# MAPK10 – Mitogen-activated protein kinase 10, Homo sapiens

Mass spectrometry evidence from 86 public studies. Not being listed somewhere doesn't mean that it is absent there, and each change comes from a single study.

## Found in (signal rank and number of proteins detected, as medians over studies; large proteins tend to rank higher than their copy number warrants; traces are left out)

- appendix — no. 170 of 2000 (1 study)
- endothelial cells — no. 180 of 1000 (1 study)
- premotor cortex — no. 740 of 3700 (1 study)
- white matter — no. 920 of 5200 (2 studies, 870 to 960)
- cerebral cortex — no. 950 of 5600 (3 studies, 940 to 2600)
- temporal lobe — no. 850 of 3800 (1 study)
- prefrontal cortex — no. 1300 of 8500 (1 study)
- temporal cortex — no. 1100 of 4800 (2 studies, 920 to 1200)
- anus — no. 790 of 2600 (1 study)
- middle temporal gyrus — no. 990 of 3200 (1 study)
- brain — no. 1200 of 4700 (3 studies, 870 to 1800)
- parietal cortex — no. 1100 of 3700 (1 study)
- sensorimotor cortex — no. 1000 of 3200 (1 study)
- ovary — no. 970 of 2300 (1 study)
- dorsolateral prefrontal cortex — no. 1100 of 2800 (1 study)
- occipital cortex — no. 1300 of 3800 (1 study)
- placenta — no. 1000 of 2500 (1 study)
- head and neck squamous cell carcinoma tumor — no. 2000 of 9200 (1 study)
- BT-474 cells — no. 2000 of 8000 (2 studies, 700 to 3300)
- hippocampus — no. 1400 of 4100 (4 studies, 1000 to 2100)
- frontal cortex — no. 1400 of 3900 (4 studies, 810 to 2700)
- medulla oblongata — no. 1200 of 2900 (1 study)
- cortical plate — no. 1200 of 2600 (1 study)
- substantia nigra — no. 1700 of 5000 (2 studies, 840 to 2500)
- adrenal gland — no. 1500 of 3600 (1 study)
- hippocampal graft (Homo sapiens with Mus musculus) — no. 2200 of 7600 (1 study)
- cerebellum — no. 1500 of 3600 (2 studies, 1300 to 1800)
- seminal vesicle — no. 1100 of 1800 (1 study)
- entorhinal cortex — no. 1800 of 4800 (1 study)
- iPSC-derived dopaminergic neurons — no. 2400 of 8800 (1 study)
- motor cortex — no. 1500 of 3000 (1 study)
- endometrium — no. 1700 of 4000 (1 study)
- CA1 region of hippocampus — no. 2000 of 5300 (1 study)
- iPSC-derived neurons — no. 2400 of 7500 (4 studies, 2300 to 2500)
- ventricular zone — no. 1400 of 2600 (1 study)
- skeletal muscle — no. 1600 of 3300 (2 studies, 810 to 2400)
- olfactory bulb — no. 1500 of 2700 (1 study)
- HT-29 cells — no. 2900 of 9400 (2 studies, 1900 to 3800)
- perirhinal cortex — no. 2100 of 4900 (1 study)
- iPSC-derived cortical neurons — no. 2200 of 5500 (2 studies, 1800 to 2600)
- pluripotent stem cell-derived neurons — no. 2000 of 4100 (1 study)
- neutrophils — no. 1800 of 2900 (1 study)
- brainstem — no. 2300 of 4000 (1 study)
- SEM cells — no. 3400 of 8100 (1 study)
- cortical organoids — no. 2500 of 4100 (2 studies, 1500 to 3400)
- craniopharyngioma — no. 2900 of 5300 (1 study)
- glioblastoma — no. 3700 of 8300 (2 studies, 3100 to 4200)
- MOLM-13 cells — no. 3300 of 6600 (2 studies, 2400 to 4200)
- induced neurons — no. 3600 of 7600 (3 studies, 2400 to 4700)
- LGG275 astrocytoma cells — no. 3300 of 5300 (1 study)
- HepG2 cells — no. 4200 of 8600 (2 studies, 3800 to 4600)
- medulloblastoma tumor — no. 4200 of 8300 (1 study)
- trophectoderm-like cells — no. 4300 of 8600 (1 study)
- iPSC-derived neural cells — no. 4300 of 8300 (1 study)
- GSC456 glioblastoma stem cells — no. 4000 of 7000 (1 study)
- medulloblastoma — no. 4200 of 7700 (2 studies, 4100 to 4200)
- iPSC-derived cardiomyocytes — no. 5000 of 11000 (1 study)
- differentiated neural progenitor cells — no. 3700 of 5900 (1 study)
- fibroblasts — no. 4000 of 6800 (1 study)
- HFFF-TERT fibroblasts (Homo sapiens with human cytomegalovirus) — no. 3800 of 5800 (1 study)
- iPSC-derived neuronal cells — no. 4400 of 7600 (1 study)
- fibroblasts (Homo sapiens with Human betaherpesvirus 5) — no. 4300 of 6900 (1 study)
- induced pluripotent stem cells — no. 4700 of 7800 (3 studies, 3300 to 4900)
- SH-SY5Y cells — no. 5400 of 9400 (4 studies, 2800 to 6100)
- ovarian tumor — no. 5300 of 8900 (1 study)
- lymphoma cell lines — no. 5300 of 9100 (1 study)
- iPSC-derived retinal pigment epithelium — no. 4900 of 7600 (1 study)
- kidney tubular epithelial cells — no. 5900 of 9200 (1 study)
- KCNR cells — no. 5800 of 8700 (1 study)
- MAST109 cells — no. 5900 of 8700 (1 study)

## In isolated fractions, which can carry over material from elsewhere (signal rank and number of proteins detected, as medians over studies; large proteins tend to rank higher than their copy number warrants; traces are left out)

- middle frontal gyrus, membranes — no. 150 of 1700 (1 study)
- frontal cortex, sarkosyl-insoluble fraction — no. 400 of 2100 (1 study)
- brain, sarkosyl-insoluble fraction — no. 540 of 2500 (1 study)
- cerebral cortex, synaptoneurosomes — no. 900 of 5400 (1 study)
- angular gyrus, sarkosyl-insoluble fraction — no. 1200 of 7500 (1 study)
- brain white matter, myelin — no. 1300 of 4600 (1 study)

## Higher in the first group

- day 43 vs day 0 of differentiation, in human cerebral organoids derived from stem cells: 2.1x (n=4)
- day 70 vs day 0 of differentiation, in human cerebral organoids derived from stem cells: 2.3x (n=4)
- day 120 vs day 0 of differentiation, in human cerebral organoids derived from stem cells: 1.9x (n=4)
- embryoid body differentiation vs undifferentiated stem cells, in embryoid bodies differentiated from human H9 embryonic stem cells vs human H9 embryonic stem cells: 1.7x (n=3)
- 0.2 mM CoCl2 (24 h) vs untreated, in human HEK293T cells: 1.6x (n=3)
- Ngn2-induced neurons (18 days) vs hiPSCs, in human hiPSC-derived Ngn2-induced neurons vs human hiPSCs: quantified only in iN neurons (n=2)
- day 7 of neuronal induction vs undifferentiated iPSCs, in human iPSC-derived cells carrying doxycycline-inducible NGN2, cultured feeder-free: 4.6x (n=3)
- day 14 of neuronal induction vs undifferentiated iPSCs, in human iPSC-derived cells carrying doxycycline-inducible NGN2, cultured feeder-free: 5.1x (n=3)
- day 3 of neuronal differentiation vs undifferentiated iPSCs, in human KOLF2.1J iPSCs differentiated into neurons in culture: 1.7x (n=5)
- day 7 of neuronal differentiation vs undifferentiated iPSCs, in human KOLF2.1J iPSCs differentiated into neurons in culture: 2.9x (n=5)
- day 10 of neuronal differentiation vs undifferentiated iPSCs, in human KOLF2.1J iPSCs differentiated into neurons in culture: 3.9x (n=5)
- day 14 of neuronal differentiation vs undifferentiated iPSCs, in human KOLF2.1J iPSCs differentiated into neurons in culture: 4.1x (n=5); this study has 2 more such comparisons
- day 15 of differentiation vs day 0, wild type, in human LUHMES cells differentiated towards neurons in culture: 2.8x (n=3)
- differentiation for 10 days vs undifferentiated, wild type, in human SH-SY5Y neuroblastoma cells: 3.2x (n=3)

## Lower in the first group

- riboflavin-deficient vs 1 µM riboflavin medium, 144 h, in human A375 melanoma cells: 1.9x (n=5)
- c9+FTLD-TDP vs healthy control, in brain tissue from human donors: 2.2x (n=10)
- Alzheimer's disease (Braak 4-6) vs non-demented controls (Braak 0-3), in frontal cortex tissue homogenates from human donors: 1.9x (n=30)
- cerebral amyloid angiopathy vs non-demented controls (Braak 0-3), in frontal cortex tissue homogenates from human donors: 2.5x (n=5)
- day 9 of differentiation vs day 0 iPSCs, in human Ff-I01 iPSCs differentiated into hepatocyte-like cells in 2D culture: 1.9x (n=3)
- day 11 of differentiation vs day 0 iPSCs, in human Ff-I01 iPSCs differentiated into hepatocyte-like cells in 2D culture: 2.2x (n=3)
- day 13 of differentiation vs day 0 iPSCs, in human Ff-I01 iPSCs differentiated into hepatocyte-like cells in 2D culture: 1.9x (n=3)
- day 17 of differentiation vs day 0 iPSCs, in human Ff-I01 iPSCs differentiated into hepatocyte-like cells in 2D culture: 3.1x (n=2)
- day 21 of differentiation vs day 0 iPSCs, in human Ff-I01 iPSCs differentiated into hepatocyte-like cells in 2D culture: 2.2x (n=3)

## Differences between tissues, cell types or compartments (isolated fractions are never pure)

- isolated cerebral vessels vs bulk cortical tissue, in cortical brain tissue of healthy adult humans: 4.1x lower (n=4)

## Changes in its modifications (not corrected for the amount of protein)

- Y223 phosphotyrosine (P53779): BTK L528W vs wild-type BTK, both DMSO-treated, in human TMD8 lymphoma cells expressing BTK: 2.4x higher (n=2)
- Y223 phosphotyrosine (P53779): pirtobrutinib vs DMSO in wild-type BTK cells, in human TMD8 lymphoma cells expressing BTK: 1.7x higher (n=2)
- Y223 phosphotyrosine (P53779): pirtobrutinib vs DMSO in BTK L528W cells, in human TMD8 lymphoma cells expressing BTK: 1.6x higher (n=3)